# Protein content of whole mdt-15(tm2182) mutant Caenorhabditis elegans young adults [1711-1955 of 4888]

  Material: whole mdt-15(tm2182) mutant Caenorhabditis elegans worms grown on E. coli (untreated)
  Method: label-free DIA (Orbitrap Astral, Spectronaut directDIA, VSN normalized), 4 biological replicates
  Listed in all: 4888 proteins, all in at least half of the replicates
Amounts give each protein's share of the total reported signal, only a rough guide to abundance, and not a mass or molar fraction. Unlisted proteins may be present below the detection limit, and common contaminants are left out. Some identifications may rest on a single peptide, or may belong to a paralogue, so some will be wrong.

  CELE_Y73E7A.1 HMG box domain-containing protein [Q9GUM1] — 58 ppm
  clec-209 C-type lectin domain-containing protein [G5EBG4] — 58 ppm
  kmo-1 Kynurenine 3-monooxygenase [Q21795] — 58 ppm
  ZK512.7 Uncharacterized protein ZK512.7 [P34645] — 58 ppm
  hdl-2 Histidine Decarboxyase Like [Q17874] — 58 ppm
  3E324 WD repeat-containing protein 55 [G5EEZ4] — 58 ppm
  msp-77 Major sperm protein 77/79 [Q9TVW5] — 58 ppm
  dhp-2 Dihydropyrimidinase 2 [Q18677] — 58 ppm
  CELE_F32E10.5 Tudor domain-containing protein [Q19971] — 58 ppm, detected in 3 of 4
  mex-6 Zinc finger protein mex-6 [Q09436] — 58 ppm
  W09H1.5 Enoyl-[acyl-carrier-protein] reductase, mitochondrial [O45903] — 58 ppm
  gln-1 glutamine synthetase [Q95YD1] — 58 ppm
  hex-1 Beta-hexosaminidase A [Q22492] — 58 ppm
  mrps-31 Small ribosomal subunit protein mS31 [Q09261] — 58 ppm
  arx-5 Probable actin-related protein 2/3 complex subunit 3 [Q9XWV3] — 58 ppm
  cox-5b COX5B-domain-containing protein [P90849] — 58 ppm
  acdh-13 Acyl-CoA dehydrogenase family member 9, mitochondrial [H2KYN3] — 58 ppm
  cyn-15 PPIase cyclophilin-type domain-containing protein [Q9U1Q3] — 58 ppm
  CELE_Y73C8B.3 AB hydrolase-1 domain-containing protein [Q9N4E2] — 57 ppm
  pyr-1 Multifunctional protein pyr-1 [Q18990] — 57 ppm
  snr-4 Probable small nuclear ribonucleoprotein Sm D2 [Q18786] — 57 ppm
  CELE_F19F10.3 DUF4440 domain-containing protein [O01516] — 57 ppm
  clr-1 Receptor-type tyrosine-protein phosphatase [H2KZM6] — 57 ppm
  zfr-1 DZF domain-containing protein [E9RKC7] — 57 ppm
  daz-1 DAZ protein 1 [Q20870] — 57 ppm
  C47B2.9 RNA-binding S4 domain-containing protein [Q9U3L4] — 57 ppm
  ehs-1 EHS-1 [Q9BIF4] — 57 ppm
  CELE_D1086.3 DUF19 domain-containing protein [O17725] — 57 ppm
  pinn-4 Peptidyl-prolyl cis-trans isomerase [Q9NAF9] — 57 ppm
  CELE_F13H10.8 Small subunit of serine palmitoyltransferase [Q1ZXU7] — 57 ppm
  uri-1 Unconventional prefoldin RPB5 interactor [Q966M4] — 57 ppm
  CELE_T10G3.3 C6 domain-containing protein [P92020] — 57 ppm
  ubc-14 Ubiquitin-conjugating enzyme E2 S [Q9U1Q1] — 57 ppm
  B0495.9 Uncharacterized protein B0495.9 [Q09218] — 57 ppm
  psme-3 Proteasome activator complex subunit 3 [Q95PZ7] — 57 ppm
  CELE_Y82E9BR.18 Nuclear export mediator factor NEMF [Q9BKR5] — 57 ppm
  thoc-5 THO complex subunit 5 [C2BR94] — 57 ppm
  gls-1 Germline survival defective-1 [Q8I4M5] — 57 ppm
  Y48A6B.9 Enoyl-[acyl-carrier-protein] reductase, mitochondrial [Q9XXC8] — 57 ppm
  ran-2 Ran GTPase-activating protein 2 [P34342] — 57 ppm
  let-716 S1 motif domain-containing protein [Q18038] — 56 ppm
  arx-2 Actin-related protein 2 [P53489] — 56 ppm
  CELE_ZK546.2 Leucine-rich repeat-containing protein 57 [Q23526] — 56 ppm
  C01B4.6 Aldose 1-epimerase [G5ECR6] — 56 ppm
  mma-1 Leucine-rich PPR motif-containing protein, mitochondrial [Q17974] — 56 ppm
  cfim-2 RRM domain-containing protein [C1P629] — 56 ppm
  F46B6.12 UPF0587 protein F46B6.12 [Q9BI88] — 56 ppm
  tli-1 CUE domain-containing protein [Q93565] — 56 ppm
  ufd-1 Ubiquitin fusion degradation protein 1 homolog [Q19584] — 56 ppm
  prp-9 Matrin-type domain-containing protein [Q22469] — 56 ppm
  daf-31 N-alpha-acetyltransferase daf-31 [O61219] — 56 ppm
  trm-2a tRNA (uracil(54)-C(5))-methyltransferase [Q9N5L0] — 56 ppm
  tiar-2 RRM domain-containing protein [Q9U2F5] — 56 ppm
  rsp-5 Probable splicing factor, arginine/serine-rich 5 [Q10021] — 56 ppm
  fkb-3 peptidylprolyl isomerase [O16309] — 56 ppm
  moc-2 molybdopterin molybdotransferase [Q23069] — 56 ppm
  prp-21 Pre-RNA processing 21 [G5ECL3] — 56 ppm
  CELE_F07E5.5 CCHC-type domain-containing protein [P91223] — 56 ppm
  let-60 Ras protein let-60 [P22981] — 56 ppm
  CELE_H14E04.2 Nucleoside phosphorylase domain-containing protein [H2L0A6] — 56 ppm
  mrpl-23 Large ribosomal subunit protein uL23m [Q9GYS9] — 56 ppm
  CELE_W03F8.4 EKC/KEOPS complex subunit TPRKB [O44566] — 55 ppm
  npp-4 Nucleoporin p58/p45 [Q9XWK3] — 55 ppm
  ctg-2 CRAL-TRIO domain-containing protein [Q22467] — 55 ppm
  npp-18 Nucleoporin SEH1 [O45933] — 55 ppm
  CELE_F52C12.2 18S rRNA aminocarboxypropyltransferase [Q95X18] — 55 ppm
  dhc-1 Dynein heavy chain, cytoplasmic [Q19020] — 55 ppm
  rhgf-3 DH domain-containing protein [A0A0K3AQN0] — 55 ppm
  CELE_Y62E10A.6 NADPH:adrenodoxin oxidoreductase, mitochondrial [Q9U1X0] — 55 ppm
  npp-8 Nucleoporin_N domain-containing protein [Q95Y15] — 55 ppm
  far-5 Fatty-acid and retinol-binding protein 1 [Q19480] — 55 ppm
  snrp-200 U5 small nuclear ribonucleoprotein 200 kDa helicase [Q9U2G0] — 55 ppm
  skr-7 Skp1-related protein [G5EDY3] — 55 ppm
  mdt-21 Mediator of RNA polymerase II transcription subunit 21 [Q6BER6] — 54 ppm, detected in 3 of 4
  ttr-30 TransThyretin-Related family domain [Q22341] — 54 ppm
  CELE_E01G4.6 CPG4 domain-containing protein [G5EDV0] — 54 ppm
  sbds-1 Ribosome maturation protein SBDS [Q23202] — 54 ppm
  nspg-13 DUF19 domain-containing protein [Q95Y28] — 54 ppm
  kin-36 Protein kinase domain-containing protein [A0A1I6CMA1] — 54 ppm
  egl-30 Guanine nucleotide-binding protein subunit alpha [G5EGU1] — 54 ppm
  lsm-6 Sm domain-containing protein [Q95XN6] — 54 ppm
  clp-7 Calpain catalytic domain-containing protein [Q9N4B1] — 54 ppm
  rps-15 Small ribosomal subunit protein uS19 [Q9XVP0] — 54 ppm
  dnj-29 J domain-containing protein [Q9U1V9] — 54 ppm
  col-106 Nematode cuticle collagen N-terminal domain-containing protein [Q8MXT6] — 54 ppm
  pcp-3 Peptidase S28 [O02252] — 54 ppm
  plrg-1 WD_REPEATS_REGION domain-containing protein [G5EEL2] — 54 ppm
  CELE_F56D3.1 Apple domain-containing protein [Q20877] — 54 ppm
  pud-1.2 Up-regulated in Daf-2 domain-containing protein [G5EET8] — 54 ppm
  CELE_Y17G7B.17 Myeloid leukemia factor [Q9XXH7] — 54 ppm
  marg-1 Pharyngeal MARGginal cell marker [H2KZY6] — 54 ppm
  dhs-9 Dehydrogenase/reductase SDR family member 1 [Q9N538] — 54 ppm
  ran-5 RanBD1 domain-containing protein [Q21961] — 54 ppm
  rde-1 Piwi domain-containing protein [G5EEH0] — 54 ppm
  unc-32 V-type proton ATPase 116 kDa subunit a 1 [P30628] — 54 ppm
  spcs-2 Signal peptidase complex subunit 2 [Q9XWW1] — 54 ppm
  rfc-2 Replication factor C subunit 2 [O44175] — 53 ppm
  let-711 CCR4-NOT transcription complex subunit let-711 [Q20937] — 53 ppm
  stam-1 Signal transducing adapter molecule 1 [O01498] — 53 ppm
  CELE_T04G9.7 DUF148 domain-containing protein [Q9TXQ6] — 53 ppm
  hmg-3 FACT complex subunit ssrp1-B [O01683] — 53 ppm
  CELE_Y75B8A.7 U3 small nucleolar ribonucleoprotein protein MPP10 [Q9XW58] — 53 ppm
  rpn-1 26S proteasome non-ATPase regulatory subunit 2 [Q9GZH5] — 53 ppm
  klc-1 Kinesin light chain [H9G2T2] — 53 ppm
  uaf-2 Splicing factor U2AF 35 kDa subunit [Q9U2U0] — 53 ppm
  CELE_K08D8.6 CUB-like domain-containing protein [G5ECH9] — 53 ppm
  pabp-2 RRM domain-containing protein [Q93233] — 53 ppm
  scpl-4 Mitochondrial import inner membrane translocase subunit TIM50 [Q22647] — 53 ppm
  mca-2 Calcium-transporting ATPase [Q9TYP9] — 53 ppm
  mff-2 Mitochondrial fission factor [P91344] — 53 ppm
  metr-1 Probable methionine synthase [Q09582] — 53 ppm
  tag-53 Putative protein tag-53 [Q19981] — 53 ppm
  pgal-1 Probable peptidyl-alpha-hydroxyglycine alpha-amidating lyase pgal-1 [P91268] — 53 ppm
  citk-2 non-specific serine/threonine protein kinase [Q21025] — 53 ppm
  pfkb-1.2 6-phosphofructo-2-kinase/fructose-2,6-bisphosphatase [Q21122] — 53 ppm
  Y47D3A.21 Density-regulated protein homolog [Q9NAH4] — 53 ppm
  rbm-22 Pre-mRNA-splicing factor RBM22 [Q22412] — 53 ppm
  CELE_F49E2.2 SH3 domain-containing protein [A6ZJ46] — 53 ppm
  ppk-2 PIPK domain-containing protein [Q9BL73] — 53 ppm
  mrps-10 Small ribosomal subunit protein uS10m [Q9XWV5] — 53 ppm
  CELE_K07F5.14 NUC153 domain-containing protein [Q21298] — 53 ppm
  fld-1 TLC domain-containing protein fld-1 [G5EF48] — 52 ppm
  CELE_T10E9.1 F-box domain-containing protein [O01606] — 52 ppm, detected in 3 of 4
  let-2 Collagen alpha-2(IV) chain [P17140] — 52 ppm
  CELE_F21C10.7 Ig-like domain-containing protein [Q19663] — 52 ppm
  CELE_T27E9.2 Cytochrome b-c1 complex subunit 6 [O45864] — 52 ppm
  CELE_Y59A8B.8 Gamma-soluble NSF attachment protein [Q9NEQ8] — 52 ppm
  pqn-27 Prion-like-(Q/N-rich)-domain-bearing protein [O02238] — 52 ppm
  CELE_Y55F3AR.2 Thioredoxin domain-containing protein [Q9N357] — 52 ppm
  dhs-26 DeHydrogenases, Short chain [Q23612] — 52 ppm
  5N226 Alpha-2-macroglobulin RAP C-terminal domain-containing protein [G5EF26] — 52 ppm
  col-184 Nematode cuticle collagen N-terminal domain-containing protein [Q19470] — 52 ppm
  mboa-6 Lysophospholipid acyltransferase 5 [O01925] — 52 ppm
  lmtr-2 Ragulator complex protein LAMTOR2 homolog [Q9N2U6] — 52 ppm
  txt-11 PAW domain-containing protein [P91470] — 52 ppm
  lipl-5 Lipase lipl-5 [O61866] — 52 ppm
  ugt-22 UDP-glucuronosyltransferase [Q9U3Q6] — 52 ppm
  trm-1 tRNA (guanine(26)-N(2))-dimethyltransferase [Q23270] — 52 ppm
  ttr-47 Transthyretin-like family protein [O61977] — 52 ppm
  CELE_D1086.11 DUF19 domain-containing protein [C6KRN4] — 52 ppm
  glod-4 Glyoxalase 1 [Q09253] — 52 ppm
  acs-17 long-chain-fatty-acid--CoA ligase [A0A4V0ING4] — 52 ppm
  coa-7 Cytochrome c oxidase assembly factor 7 homolog [Q23450] — 52 ppm
  CELE_F25E2.2 ShKT domain-containing protein [G4SF79] — 52 ppm
  itsn-1 Intersectin-1 [A0A0K3AS36] — 52 ppm
  CELE_K02B12.7 Arf-GAP domain-containing protein [P90904] — 52 ppm
  penr-1 HMG box domain-containing protein [O16487] — 52 ppm
  zyg-12 Zygote defective protein 12 [Q23529] — 52 ppm
  CELE_Y76B12C.3 Selenoprotein F [Q9N4C6] — 52 ppm
  ZK686.3 Probable dolichyl-diphosphooligosaccharide--protein glycosyltransferase subunit 3 [P34669] — 52 ppm
  ZK550.6 Probable phytanoyl-CoA dioxygenase [O62515] — 52 ppm
  mdt-29 Mediator of RNA polymerase II transcription subunit 29 [Q9XUS2] — 52 ppm
  cah-4 Alpha-carbonic anhydrase domain-containing protein [Q21614] — 52 ppm
  fars-2 phenylalanine--tRNA ligase [G5ECI8] — 51 ppm
  CELE_W06A7.2 Uncharacterized protein [Q23186] — 51 ppm
  C55A6.12 THAP4-like heme-binding beta-barrel domain-containing protein [Q5FC47] — 51 ppm
  ugt-21 UDP-glucuronosyltransferase [A0A061AKV1] — 51 ppm
  lys-2 Lysozyme-like protein 2 [O62416] — 51 ppm
  Y75B8A.31 FAM172 family protein homolog Y75B8A.31 [Q9XW78] — 51 ppm
  acs-1 Medium-chain acyl-CoA ligase ACSF2, mitochondrial [Q9UAV8] — 51 ppm
  pfas-1 Probable phosphoribosylformylglycinamidine synthase [Q19311] — 51 ppm
  dur-1 Dauer Up-Regulated [H9G2U2] — 51 ppm
  CELE_R193.2 VWFA domain-containing protein [Q9N5F6] — 51 ppm
  aps-2 AP complex subunit sigma [Q19123] — 51 ppm
  snx-6 PX domain-containing protein [D9PTP5] — 51 ppm
  hda-1 Histone deacetylase 1 [O17695] — 51 ppm
  oma-2 CCCH-type zinc finger protein oma-2 [Q23359] — 51 ppm
  ZK1098.4 Translation initiation factor eIF2B subunit alpha [P34604] — 51 ppm
  edc-3 DFDF domain-containing protein [Q21740] — 51 ppm
  clec-91 C-type lectin domain-containing protein 91 [Q94417] — 51 ppm
  inx-5 Innexin-5 [Q23027] — 51 ppm
  taap-1 TAil-Anchored Protein [Q21525] — 51 ppm
  cul-1 Cullin-1 [Q17389] — 51 ppm
  lgg-1 Protein lgg-1 [Q09490] — 51 ppm
  tdo-2 Tryptophan 2,3-dioxygenase [Q09474] — 51 ppm
  CELE_F20D6.11 Rieske domain-containing protein [Q19655] — 51 ppm
  Y18D10A.9 Probable cytosolic iron-sulfur protein assembly protein CIAO1 homolog [Q9XW12] — 50 ppm
  cytb-5.1 Cytochrome b5 heme-binding domain-containing protein [Q93315] — 50 ppm
  F36G3.2 Uncharacterized protein F36G3.2 [Q09318] — 50 ppm
  CELE_Y51F10.7 MD-2-related lipid-recognition domain-containing protein [Q8TA47] — 50 ppm
  fust-1 RNA-binding protein FUS [Q18265] — 50 ppm
  CELE_Y11D7A.10 NADH dehydrogenase [ubiquinone] 1 alpha subcomplex subunit 4 [Q9U2R7] — 50 ppm
  wdr-12 Ribosome biogenesis protein WDR12 homolog [P91343] — 50 ppm
  sut-2 Zinc finger CCCH domain-containing protein 14 [Q95XU6] — 50 ppm
  CELE_F47B8.8 Aminopeptidase N-like N-terminal domain-containing protein [Q20521] — 50 ppm
  CELE_Y54H5A.2 Protein HGH1 homolog [Q9BL64] — 50 ppm
  CELE_F01G4.4 CNH domain-containing protein [I2HAE5] — 50 ppm
  ccdc-47 PAT complex subunit CCDC47 [Q23382] — 50 ppm
  ttr-6 Transthyretin-like family protein [O17345] — 50 ppm
  clec-1 C-type lectin domain-containing protein [Q22966] — 50 ppm
  F42H10.3 LIM and SH3 domain protein F42H10.3 [P34416] — 50 ppm
  syp-1 Synaptonemal complex protein SYP-1 [G5EGS8] — 50 ppm
  CELE_Y54G11A.4 Tetratricopeptide repeat protein 38 [Q9XW02] — 50 ppm
  pqn-87 MATH domain-containing protein [G2HK03] — 50 ppm
  klp-7 Kinesin-like protein [Q9XU12] — 50 ppm
  lec-12 Galectin [Q5ZR27] — 50 ppm
  gcp-2.1 Glutamate carboxypeptidase 2 homolog [P91406] — 50 ppm
  odr-8 Ufm1-specific protease [Q94218] — 50 ppm
  tag-151 Pre-rRNA-processing protein TSR1 homolog [Q19329] — 50 ppm
  dtmk-1 Thymidylate kinase [Q22018] — 50 ppm
  sid-2 Systemic RNA interference defective protein 2 [G5EEV9] — 50 ppm
  sur-6 Serine/threonine-protein phosphatase 2A regulatory subunit sur-6 [G5EDR3] — 50 ppm
  dnj-20 DnaJ homolog dnj-20 [Q8MPX3] — 49 ppm
  scm-1 Secretory carrier-associated membrane protein [G5EED5] — 49 ppm
  F44B9.2 Uncharacterized protein F44B9.2 [P34423] — 49 ppm
  hcp-2 HoloCentric chromosome binding Protein [Q22257] — 49 ppm
  CELE_F01F1.2 COX assembly mitochondrial protein [Q19093] — 49 ppm
  taco-1 Transcriptional regulatory protein [Q965T4] — 49 ppm
  hcf-1 Host cell factor homolog hcf-1 [G5EC23] — 49 ppm
  htp-1 HORMA domain-containing protein [Q20305] — 49 ppm
  ugt-23 UDP-glucuronosyltransferase [Q93242] — 49 ppm
  CELE_K11H12.4 CUB_2 domain-containing protein [P91369] — 49 ppm
  mrpl-16 Large ribosomal subunit protein uL16m [Q22140] — 49 ppm
  B0495.7 Putative endoplasmic reticulum metallopeptidase 1-A [Q09216] — 49 ppm
  CELE_Y82E9BR.14 Glycolipid transfer protein domain-containing protein [Q9BKS2] — 49 ppm
  mrpl-17 Large ribosomal subunit protein bL17m [Q9N3F3] — 49 ppm
  txdc-9 Thioredoxin domain-containing protein 9 [Q11183] — 49 ppm
  nsph-3.2 Nematode Specific Peptide family [Q17633] — 49 ppm
  snb-1 Synaptobrevin-1 [O02495] — 49 ppm
  gly-5 Polypeptide N-acetylgalactosaminyltransferase 5 [Q95ZJ1] — 49 ppm
  F09E5.8 Pyridoxal phosphate homeostasis protein [P52057] — 49 ppm
  zyg-9 Zygote defective protein 9 [G5EEM5] — 49 ppm
  cbp-3 histone acetyltransferase [Q7JMS5] — 49 ppm
  sco-1 Thioredoxin domain-containing protein [Q17557] — 49 ppm
  rps-27A Ubiquitin-like protein 1-ribosomal protein eS31 fusion protein [P37165] — 49 ppm
  pho-11 Putative acid phosphatase 11 [Q09451] — 49 ppm
  CELE_T25B9.1 Aminotransferase class I/classII domain-containing protein [Q22768] — 49 ppm
  ivns-1 BTB domain-containing protein [Q21854] — 49 ppm
  cdk-1 Cyclin-dependent kinase 1 [P34556] — 49 ppm
  tspo-1 TspO/MBR family protein [C7FZU5] — 49 ppm
  sptl-1 Serine palmitoyltransferase 1 [P91079] — 49 ppm
  mac-1 Protein mac-1 [Q9NAG4] — 48 ppm
  gpc-2 G protein gamma domain-containing protein [G5ECT6] — 48 ppm
  CELE_F41B4.1 ZM domain-containing protein [Q966J6] — 48 ppm
  CELE_Y97E10AR.6 BSD domain-containing protein [Q965R9] — 48 ppm
  F45G2.8 Mitochondrial import inner membrane translocase subunit tim-16 [O62250] — 48 ppm
  C02B10.3 EGF-like domain-containing protein C02B10.3 [O44443] — 48 ppm
  CELE_T09B4.5 Uncharacterized protein [O02155] — 48 ppm
  clpf-1 Protein clpf-1 [P52874] — 48 ppm
  CELE_Y27F2A.11 Serpentine Receptor, class I [A3KFD1] — 48 ppm
  spp-10 Saposin B-type domain-containing protein [Q18276] — 48 ppm
  mrpl-48 Ribosomal protein S10 domain-containing protein [O44159] — 48 ppm
  CELE_F42A10.7 MD-2-related lipid-recognition domain-containing protein [Q20312] — 48 ppm
  him-4 Hemicentin [G5EG33] — 48 ppm
  gop-3 SAM50-like protein gop-3 [P46576] — 48 ppm